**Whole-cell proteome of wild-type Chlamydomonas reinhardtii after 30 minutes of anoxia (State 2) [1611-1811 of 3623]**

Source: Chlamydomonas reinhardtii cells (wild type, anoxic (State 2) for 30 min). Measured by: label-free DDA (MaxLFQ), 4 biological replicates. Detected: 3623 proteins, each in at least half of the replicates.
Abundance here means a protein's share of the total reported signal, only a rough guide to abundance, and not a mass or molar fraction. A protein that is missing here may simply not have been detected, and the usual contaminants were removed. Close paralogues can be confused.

| gene | name | amount (ppm) | seen in |
| --- | --- | --- | --- |
| CHLRE_13g582800v5 | __unknown protein__ aka Cre13.g582800_4532.1 | 59 | 4/4 |
| CHLRE_14g616600v5 | FZL Plastid-localized aka FZL1 aka Cre14.g616600_4532.1 | 59 | 4/4 |
| CHLRE_12g503650v5 | S-adenosyl-L-methionine-dependent methyltransferase aka Cre12.g503650_4532.1 | 59 | 4/4 |
| CHLRE_08g377350v5 | FAP180 Flagellar Associated Protein 180 | 59 | 4/4 |
| CHLRE_12g522450v5 | SEC31 COP-II coat subunit aka Cre12.g522450_4532.1 | 59 | 4/4 |
| CHLRE_09g393450v5 | FAP233 Flagellar Associated Protein 233 aka Cre09.g393450_4532.1 | 59 | 4/4 |
| CHLRE_08g368500v5 | __unknown protein__ aka Cre08.g368500_4532.1 | 59 | 4/4 |
| CHLRE_12g501050v5 | Aldehyde/histidinol dehydrogenase | 59 | 4/4 |
| CHLRE_01g054800v5 | __unknown protein__ | 59 | 4/4 |
| CHLRE_03g162550v5 | methylthioadenosine nucleosidase aka Cre03.g162550_4532.2 | 59 | 4/4 |
| CHLRE_06g294450v5 | Aldo/keto reductase aka Cre06.g294450_4532.1 | 59 | 4/4 |
| CHLRE_03g199150v5 | NAD dependent epimerase/dehydratase aka Cre03.g199150_4532.1 | 59 | 4/4 |
| CHLRE_10g461950v5 | PBE1 20S proteasome beta subunit E, type beta 5 aka Cre10.g461950_4532.1 | 58 | 4/4 |
| Cre12.g499500.t1.1 | SAC3 Sulfur acclimation protein 3 aka SNRK2B aka Cre12.g499500_4532.1 | 58 | 4/4 |
| CHLRE_14g629300v5 | __unknown protein__ aka Cre14.g629300_4532.1 | 58 | 3/4 |
| CHLRE_02g101950v5 | tRNA (uracil-5)-methyltransferase aka TMU2 aka Cre02.g101950_4532.1 | 58 | 4/4 |
| CHLRE_06g307450v5 | SF3A1 splicing factor 3a, subunit 1 aka Cre06.g307450_4532.1 | 58 | 4/4 |
| CHLRE_11g467755v5 | Extended short-chain dehydrogenase | 58 | 4/4 |
| CHLRE_01g032700v5 | GLK1 Glucokinase | 58 | 4/4 |
| CHLRE_07g328400v5 | __unknown protein__ aka Cre07.g328400_4532.1 | 58 | 4/4 |
| CHLRE_15g638954v5 | NCL19 OctotricoPeptide Repeat Protein aka Cre15.g638954.t2.1 | 58 | 4/4 |
| CHLRE_02g077100v5 | GSH1 Gamma-glutamylcysteine synthetase aka Cre02.g077100_4532.1 | 58 | 4/4 |
| CHLRE_09g405800v5 | __unknown protein__ aka Cre09.g405800_4532.1 | 58 | 4/4 |
| CHLRE_03g158050v5 | Phosphoprotein phosphatase 2C-related aka Cre03.g158050_4532.1 | 58 | 4/4 |
| CHLRE_07g350400v5 | PIN3 Peptidyl-prolyl cis-trans isomerase, parvulin-type | 58 | 4/4 |
| CHLRE_06g278203v5 | __unknown protein__ aka Cre06.g278203_4532.1 | 58 | 4/4 |
| CHLRE_12g558600v5 | __unknown protein__ | 58 | 4/4 |
| CHLRE_08g364700v5 | __unknown protein__ aka Cre08.g364700_4532.1 aka Cre08.g364700_4532.4 | 57 | 4/4 |
| CHLRE_07g315700v5 | FKB16-1 Peptidyl-prolyl cis-trans isomerase, FKBP-type aka FKB16A aka Cre07.g315700_4532.1 | 57 | 4/4 |
| CHLRE_01g049826v5 | PHC59 Pherophorin-chlamydomonas homolog 59 | 57 | 4/4 |
| CHLRE_02g118900v5 | MYG1 MYG1/GAMM1-like protein | 57 | 4/4 |
| CHLRE_01g048750v5 | PPR7 PentratricoPeptide Repeat protein aka Cre01.g048750_4532.1 | 57 | 4/4 |
| CHLRE_02g090150v5 | PAN3 Pantothenate synthetase | 57 | 4/4 |
| LHCSR1 | Light-harvesting complex stress-related protein 1, chloroplastic | 57 | 4/4 |
| CHLRE_02g095077v5 | __unknown protein__ aka Cre02.g095077_4532.1 | 57 | 4/4 |
| CHLRE_02g077650v5 | __unknown protein__ aka Cre02.g077650_4532.1 aka Cre02.g077650_4532.2 | 57 | 4/4 |
| CHLRE_06g258600v5 | __unknown protein__ | 57 | 4/4 |
| CHLRE_50g761397v5 | __unknown protein__ | 57 | 4/4 |
| CHLRE_07g319950v5 | __unknown protein__ aka Cre07.g319950_4532.1 | 57 | 4/4 |
| CHLRE_06g255400v5 | __unknown protein__ | 57 | 4/4 |
| CHLRE_05g241350v5 | __unknown protein__ aka Cre05.g241350_4532.1 | 57 | 4/4 |
| Cre09.g801026_4532.1 | __unknown protein__ aka Cre09.g801026_4532.2 aka Cre09.g801026_4532.3 | 57 | 4/4 |
| CHLRE_04g217910v5 | __unknown protein__ aka Cre04.g217910_4532.1 | 57 | 4/4 |
| CHLRE_03g165000v5 | LPA1 Translation elongation factor EFG/EF2, LepA-related aka EFG10 aka Cre03.g165000_4532.2 | 57 | 4/4 |
| CHLRE_06g273750v5 | SABC Chloroplast sulfate transporter | 56 | 4/4 |
| CHLRE_07g326250v5 | __unknown protein__ aka Cre07.g326250_4532.1 | 56 | 4/4 |
| CHLRE_01g007950v5 | CYP55B1 Cytochrome P450, CYP55 superfamily, CYP55A family aka Cre01.g007950_4532.2 | 56 | 4/4 |
| CHLRE_01g004400v5 | Expressed protein of unknown function | 56 | 4/4 |
| CHLRE_07g350500v5 | TSV1 Valyl-tRNA synthetase | 56 | 4/4 |
| CHLRE_02g112150v5 | __unknown protein__ aka Cre02.g112150_4532.1 | 56 | 4/4 |
| CHLRE_16g685250v5 | SUB11 Subtilisin-like protease aka Cre16.g685250_4532.1 | 56 | 4/4 |
| CHLRE_01g038850v5 | __unknown protein__ aka Cre01.g038850_4532.2 | 56 | 4/4 |
| CHLRE_12g553700v5 | PDO2 Protein disulfide oxidoreductase | 56 | 4/4 |
| CHLRE_07g330300v5 | __unknown protein__ aka Cre07.g330300_4532.1 aka Cre07.g330300_4532.3 | 56 | 4/4 |
| Cre03.g199800.t1.1 | HYDA1 Iron hydrogenase aka Cre03.g199800_4532.1 | 56 | 4/4 |
| CHLRE_16g649350v5 | __unknown protein__ aka Cre16.g649350_4532.1 | 56 | 4/4 |
| CHLRE_03g203800v5 | __unknown protein__ aka Cre03.g203800_4532.1 | 56 | 4/4 |
| CHLRE_06g283200v5 | __unknown protein__ | 56 | 4/4 |
| CHLRE_16g656250v5 | SMP12 U1 small nuclear ribonucleoprotein aka Cre16.g656250_4532.1 | 56 | 4/4 |
| CHLRE_03g183050v5 | MGT1 Putative Magnesium transporter aka Cre03.g183050_4532.1 | 55 | 4/4 |
| CreCp.g802306_4532.1 | rpoB1 RNA polymerase beta subunit I | 55 | 4/4 |
| CHLRE_12g502750v5 | PFD6 Prefoldin alpha subunit aka Cre12.g502750_4532.1 | 55 | 4/4 |
| CHLRE_12g537671v5 | __unknown protein__ | 55 | 4/4 |
| CHLRE_07g334900v5 | __unknown protein__ aka Cre07.g334900_4532.1 | 55 | 4/4 |
| CHLRE_12g485850v5 | CPLD64 Conserved in the Plant Lineage and Diatoms aka Cre12.g485850_4532.1 | 55 | 4/4 |
| CHLRE_17g729250v5 | UPF2 Putative UPF2 regulator of nonsense transcripts | 55 | 4/4 |
| CHLRE_04g225350v5 | __unknown protein__ | 55 | 4/4 |
| CHLRE_13g566450v5 | ROC104 Rhythm of Chloroplast 104 aka Cre13.g566450_4532.1 | 55 | 4/4 |
| CHLRE_12g502200v5 | __unknown protein__ aka Cre12.g502200_4532.1 | 55 | 4/4 |
| CHLRE_07g324550v5 | LDH1 D-lactate dehydrogenase aka Cre07.g324550_4532.1 | 55 | 4/4 |
| CHLRE_13g568400v5 | FTSH4 FtsH-like ATPase/metalloprotease aka Cre13.g568400_4532.1 | 55 | 4/4 |
| CHLRE_12g549100v5 | UAF3 splicing factor U2AF 65 kDa subunit | 55 | 4/4 |
| CHLRE_17g726050v5 | Similar to Ubiquitin-Specific Protease | 55 | 4/4 |
| CHLRE_03g150500v5 | SNE10 NAD-dependent epimerase/dehydratase aka Cre03.g150500_4532.1 | 55 | 4/4 |
| CHLRE_11g476351v5 | __unknown protein__ aka Cre16.g673850_4532.1 aka Cre16.g673850.t1.1 | 55 | 4/4 |
| CHLRE_09g386550v5 | __unknown protein__ aka Cre09.g386550_4532.1 | 55 | 4/4 |
| CHLRE_04g216100v5 | __unknown protein__ aka Cre04.g216100_4532.1 | 55 | 4/4 |
| CHLRE_12g526750v5 | RBM8A Exon Junction Complex component aka Cre12.g526750_4532.1 | 55 | 4/4 |
| CHLRE_10g418100v5 | POA3 20S proteasome alpha subunit C aka Cre10.g418100_4532.1 | 55 | 4/4 |
| CHLRE_06g261500v5 | CPLD58 Conserved in the Plant Lineage and Diatoms | 55 | 4/4 |
| CHLRE_10g450450v5 | FAP18 Flagellar Associated Protein 18 aka Cre10.g450450_4532.1 | 54 | 4/4 |
| Cre06.g270200.t1.1 | __unknown protein__ aka PLC1 aka Cre06.g270200_4532.1 aka Cre06.g270200_4532.2 aka Cre06.g270200_4532.3 | 54 | 4/4 |
| CHLRE_04g217933v5 | __unknown protein__ aka Cre04.g217933_4532.1 | 54 | 4/4 |
| CHLRE_01g029650v5 | VPS35 Subunit of Retromer complex aka Cre01.g029650_4532.1 | 54 | 4/4 |
| CHLRE_17g711650v5 | NUDC1 Nuclear distribution/movement family protein aka Cre17.g711650_4532.1 | 54 | 4/4 |
| CHLRE_02g097000v5 | DHP1 Dihydropyrimidinase aka Cre02.g097000_4532.1 | 54 | 4/4 |
| CHLRE_16g659850v5 | CGL37 conserved protein related to shikimate kinase | 54 | 4/4 |
| CHLRE_01g063997v5 | __unknown protein__ aka Cre01.g063997_4532.1 | 54 | 4/4 |
| CHLRE_02g077401v5 | __unknown protein__ aka Cre02.g077401_4532.1 | 54 | 4/4 |
| CHLRE_04g218150v5 | Phosphoprotein phosphatase 2C-related aka PPH1 aka Cre04.g218150_4532.4 aka Cre04.g218150_4532.5 aka Cre04.g218150_4532.2 | 54 | 4/4 |
| CHLRE_17g708800v5 | GSH2 Glutathione synthetase | 54 | 4/4 |
| CHLRE_03g177500v5 | __unknown protein__ aka Cre03.g177500_4532.2 | 54 | 4/4 |
| Cre17.g734612.t1.1 | MRP2 ABC transporter, multidrug resistance associated protein aka Cre17.g734612_4532.1 | 54 | 4/4 |
| CHLRE_11g468359v5 | GAS31 Pherophorin family protein | 54 | 4/4 |
| CHLRE_03g145207v5 | CPLD33 Conserved in the Plant Lineage and Diatoms aka Cre03.g145207_4532.2 | 54 | 4/4 |
| CHLRE_17g712000v5 | SRS11 Serine/arginine-rich pre-mRNA splicing factor aka Cre17.g712000_4532.1 | 53 | 4/4 |
| CHLRE_07g336850v5 | __unknown protein__ | 53 | 4/4 |
| CHLRE_10g451400v5 | CNX1E Molybdenum cofactor biosynthesis protein aka Cre10.g451400_4532.1 | 53 | 4/4 |
| Cre17.g702150.t1.2 | CCS5 Thioredoxin-like protein similar to Arabidopsis HCF164 aka Cre17.g702150_4532.1 | 53 | 4/4 |
| CHLRE_17g715750v5 | SEC13 COP-II coat subunit aka Cre17.g715750_4532.1 | 53 | 4/4 |
| CHLRE_10g452200v5 | __unknown protein__ aka Cre10.g452200_4532.2 | 53 | 4/4 |
| Cre08.g800885_4532.1 | __unknown protein__ | 53 | 4/4 |
| CHLRE_09g387949v5 | __unknown protein__ aka Cre09.g387949_4532.1 | 53 | 4/4 |
| CHLRE_12g508050v5 | __unknown protein__ | 53 | 4/4 |
| CHLRE_03g180850v5 | SEC23A COP-II coat subunit aka Cre03.g180850_4532.1 aka Cre03.g180850_4532.7 | 53 | 4/4 |
| Cre10.g801119_4532.1 | __unknown protein__ | 53 | 4/4 |
| CHLRE_10g463300v5 | __unknown protein__ | 53 | 4/4 |
| CHLRE_02g074650v5 | __unknown protein__ aka Cre02.g074650_4532.1 | 53 | 4/4 |
| CHLRE_19g750847v5 | __unknown protein__ | 53 | 4/4 |
| CHLRE_10g464050v5 | __unknown protein__ aka Cre10.g464050_4532.1 | 53 | 4/4 |
| CHLRE_09g416850v5 | __unknown protein__ aka POB32 aka Cre09.g416850_4532.1 | 53 | 4/4 |
| CHLRE_03g144647v5 | __unknown protein__ aka Cre03.g144647_4532.1 | 52 | 4/4 |
| CHLRE_01g013600v5 | __unknown protein__ aka Cre01.g013600_4532.1 | 52 | 4/4 |
| CHLRE_06g262100v5 | GSR1 Glutathione reductase | 52 | 4/4 |
| CHLRE_17g715000v5 | HSP33 Heat shock protein 33 | 52 | 4/4 |
| CHLRE_14g630859v5 | HID1 3-hydroxyisobutyrate dehydrogenase | 52 | 4/4 |
| CHLRE_17g698450v5 | __unknown protein__ aka Cre17.g698450_4532.1 | 52 | 4/4 |
| CHLRE_09g393728v5 | __unknown protein__ aka Cre09.g393728_4532.1 | 52 | 4/4 |
| CHLRE_09g389912v5 | __unknown protein__ aka Cre09.g389912_4532.1 | 52 | 4/4 |
| CHLRE_02g113700v5 | __unknown protein__ | 52 | 4/4 |
| CHLRE_16g674964v5 | __unknown protein__ | 52 | 4/4 |
| CHLRE_16g684150v5 | __unknown protein__ aka Cre16.g684150_4532.1 | 52 | 4/4 |
| CHLRE_13g562450v5 | IPB3 Importin beta, RAN-binding protein 7,8 aka Cre13.g562450_4532.1 | 52 | 4/4 |
| CHLRE_06g284650v5 | MKP6 Dual-specificity protein phosphatase aka Cre06.g284650_4532.1 | 52 | 4/4 |
| CHLRE_08g368700v5 | Putative prot?ine N-methyltransferase aka Cre08.g368700_4532.1 | 52 | 4/4 |
| CHLRE_01g030200v5 | FAP6 Flagellar Associated Protein 6 aka Cre01.g030200_4532.5 aka Cre01.g030200_4532.3 | 52 | 4/4 |
| CHLRE_05g238322v5 | __unknown protein__ aka TSW2 aka Cre05.g238322_4532.1 | 52 | 4/4 |
| CHLRE_07g353550v5 | SUI1B Translation initiation factor SUI1 family protein aka Cre07.g353550_4532.1 | 52 | 4/4 |
| CHLRE_09g401350v5 | __unknown protein__ | 51 | 4/4 |
| CHLRE_02g104650v5 | __unknown protein__ aka Cre02.g104650_4532.1 | 51 | 4/4 |
| CHLRE_12g542350v5 | Universal Stress-Domain Containing Protein aka Cre12.g542350_4532.1 | 51 | 4/4 |
| CreCp.g802311_4532.1 | rpoC2 RNA polymerase beta'' chain | 51 | 4/4 |
| CHLRE_06g308450v5 | __unknown protein__ | 51 | 4/4 |
| CHLRE_03g197800v5 | __unknown protein__ aka Cre03.g197800_4532.1 | 51 | 4/4 |
| CHLRE_17g747297v5 | FAP37 Flagellar Associated Protein 37 aka Cre17.g747297_4532.1 | 51 | 4/4 |
| CHLRE_04g226250v5 | __unknown protein__ | 51 | 4/4 |
| CHLRE_06g260400v5 | FAP287 Ubiquitin-like Flagellar Associated Protein | 51 | 4/4 |
| CHLRE_16g684350v5 | Possible 3-hydroxyacid dehydrogenase | 51 | 4/4 |
| CHLRE_07g322176v5 | __unknown protein__ | 51 | 4/4 |
| CHLRE_06g284550v5 | __unknown protein__ | 51 | 4/4 |
| CHLRE_03g144847v5 | PYK4 Pyruvate kinase aka Cre03.g144847_4532.1 | 51 | 4/4 |
| CHLRE_09g395250v5 | FAP36 Flagellar Associated Protein 36 | 51 | 4/4 |
| CHLRE_03g201776v5 | __unknown protein__ aka Cre03.g201776_4532.1 | 51 | 4/4 |
| CHLRE_03g169850v5 | TSC1 Cysteinyl-tRNA synthetase | 50 | 4/4 |
| CHLRE_14g616650v5 | __unknown protein__ aka Cre14.g616650_4532.1 | 50 | 4/4 |
| CHLRE_12g492350v5 | __unknown protein__ | 50 | 4/4 |
| CHLRE_13g592050v5 | DAL1 Allantoinase aka Cre13.g592050_4532.5 | 50 | 4/4 |
| CHLRE_06g278117v5 | CPLD7 Conserved in the Plant Lineage and Diatoms | 50 | 4/4 |
| CHLRE_01g019200v5 | NOP52 RRP1-like protein aka Cre01.g019200_4532.1 | 50 | 4/4 |
| CHLRE_06g309717v5 | __unknown protein__ aka Cre06.g309717_4532.1 | 50 | 4/4 |
| CHLRE_15g638400v5 | __unknown protein__ | 50 | 4/4 |
| CHLRE_03g168550v5 | AOT3 Amino acid transporter aka Cre03.g168550_4532.1 | 50 | 4/4 |
| CHLRE_07g352350v5 | FHL3 FtsH-like ATPase | 50 | 4/4 |
| CHLRE_06g303300v5 | CYN37 Peptidyl-prolyl cis-trans isomerase, cyclophilin-type aka Cre06.g303300_4532.2 | 50 | 4/4 |
| CHLRE_15g635950v5 | __unknown protein__ | 50 | 4/4 |
| CHLRE_02g113100v5 | __unknown protein__ aka Cre02.g113100_4532.1 | 50 | 4/4 |
| CHLRE_14g619166v5 | Casein kinase II-related Ser/Thr kinase, alpha chain | 50 | 4/4 |
| CHLRE_05g241300v5 | SMPF Small nuclear ribonucleoprotein SmF aka Cre05.g241300_4532.1 | 50 | 4/4 |
| CHLRE_10g431850v5 | PGM18 Phosphoglycerate mutase family protein | 50 | 4/4 |
| CHLRE_04g225400v5 | __unknown protein__ aka Cre04.g225400_4532.1 | 50 | 4/4 |
| CHLRE_06g311850v5 | HAD1 Halo-acid dehalogenase-like hydrolase | 50 | 4/4 |
| CHLRE_09g386732v5 | __unknown protein__ aka Cre09.g386732_4532.1 | 50 | 4/4 |
| CHLRE_16g674950v5 | Putative all-trans-retinol 13,14-reductase | 50 | 4/4 |
| CHLRE_11g476650v5 | PUL1 pullulanase-type starch debranching enzyme aka Cre11.g476650_4532.1 | 49 | 4/4 |
| CHLRE_12g494800v5 | DII1 Flagellar inner arm dynein light chain p28 | 49 | 4/4 |
| CHLRE_07g344600v5 | PGD1 D-3-phosphoglycerate dehydrogenase aka PGDH1 aka Cre07.g344600_4532.1 | 49 | 4/4 |
| CHLRE_06g296983v5 | __unknown protein__ aka SAE2 aka Cre06.g296983_4532.1 | 49 | 4/4 |
| CHLRE_10g435850v5 | CPLD24 conserved expressed protein, perhaps chloroplast targetted | 49 | 4/4 |
| CHLRE_14g629500v5 | __unknown protein__ aka Cre14.g629500_4532.1 | 49 | 4/4 |
| CHLRE_16g674300v5 | FAP269 Ankyrin Repeat Flagellar Associated Protein 269 aka Cre16.g674300_4532.1 | 49 | 4/4 |
| CHLRE_16g650800v5 | TIM13 Mitochondrial inner membrane translocase subunit aka Cre16.g650800_4532.1 | 49 | 4/4 |
| CHLRE_16g672041v5 | __unknown protein__ | 49 | 4/4 |
| CHLRE_06g261750v5 | putative chloride channel | 49 | 4/4 |
| CHLRE_10g428750v5 | __unknown protein__ | 49 | 4/4 |
| CHLRE_09g394251v5 | PF16 Central pair associated protein aka Cre09.g394251_4532.1 | 49 | 4/4 |
| CHLRE_10g446000v5 | __unknown protein__ aka Cre10.g446000_4532.1 | 49 | 3/4 |
| CHLRE_07g326800v5 | Serine/threonine protein phosphatase 5-like, catalytic subunit aka CCPP5 aka Cre07.g326800_4532.1 | 49 | 4/4 |
| CHLRE_03g155750v5 | PHC65 Pherophorin-chlamydomonas homolog 65 | 49 | 4/4 |
| CHLRE_06g290100v5 | SYP6 Early endosomal Qc-SNARE protein, Syx6/Tlg1/Syntaxin 6-family (Qc.III.b) aka Cre06.g290100_4532.1 | 49 | 4/4 |
| CHLRE_06g307850v5 | __unknown protein__ aka Cre06.g307850_4532.1 | 49 | 4/4 |
| CHLRE_03g207000v5 | __unknown protein__ aka Cre03.g207000_4532.1 | 49 | 4/4 |
| Cre10.g439400.t1.1 | GAT1 Glutamyl tRNA amidotransferase, subunit A aka Cre10.g439400_4532.1 | 49 | 4/4 |
| CHLRE_09g395800v5 | __unknown protein__ aka Cre09.g395800_4532.1 aka Cre09.g395800_4532.2 | 49 | 4/4 |
| CHLRE_17g708100v5 | Similar to Hypoxanthine-Guanine | 49 | 4/4 |
| CHLRE_12g498050v5 | Putative subunit of mRNA cleavage and polyadenylation specificity factor aka Cre12.g498050_4532.1 | 49 | 4/4 |
| CHLRE_17g710100v5 | __unknown protein__ aka Cre17.g710100_4532.1 | 48 | 4/4 |
| CHLRE_12g501800v5 | __unknown protein__ aka Cre12.g501800_4532.1 | 48 | 4/4 |
| CHLRE_09g391652v5 | __unknown protein__ | 48 | 4/4 |
| CHLRE_04g224750v5 | VAM1 Endosomal R-SNARE protein, Vamp7/Nyv1-family (R.III) aka VAMP1 aka Cre04.g224750_4532.1 | 48 | 4/4 |
| Cre16.g668800.t1.1 | MTA4 Predicted protein aka Cre16.g668800_4532.1 | 48 | 4/4 |
| CHLRE_03g170350v5 | SEC12 regulator of COP-II vesicle coat aka Cre03.g170350_4532.1 aka Cre03.g170350_4532.3 aka Cre03.g170350_4532.2 | 48 | 4/4 |
| CHLRE_12g505950v5 | TIM50 Mitochondrial inner membrane translocase aka Cre12.g505950_4532.1 | 48 | 4/4 |
| CHLRE_15g637761v5 | __unknown protein__ | 48 | 4/4 |
| CHLRE_15g635200v5 | BIGYIN-related tetratricopeptide protein aka Cre15.g635200_4532.1 | 48 | 4/4 |
| CHLRE_07g320950v5 | __unknown protein__ aka Cre07.g320950_4532.1 | 48 | 4/4 |
| CHLRE_01g028600v5 | Short-chain dehydrogenase/reductase | 48 | 4/4 |
| CHLRE_12g498500v5 | DEG1C Deg protease | 48 | 4/4 |
| CHLRE_07g314900v5 | HEL34 DEAD/DEAH box helicase aka Cre07.g314900_4532.1 | 48 | 4/4 |
| CHLRE_17g716400v5 | __unknown protein__ aka Cre17.g716400_4532.2 aka Cre17.g716400_4532.3 | 48 | 4/4 |
| CHLRE_03g155650v5 | CLC1 Clathrin light chain aka Cre03.g155650_4532.1 | 48 | 4/4 |
| CHLRE_13g585000v5 | __unknown protein__ aka Cre13.g585000_4532.1 aka Cre13.g585000.t2.1 aka Cre13.g585000.t3.1 aka Cre13.g585000_4532.2 aka Cre13.g585000_4532.3 | 48 | 4/4 |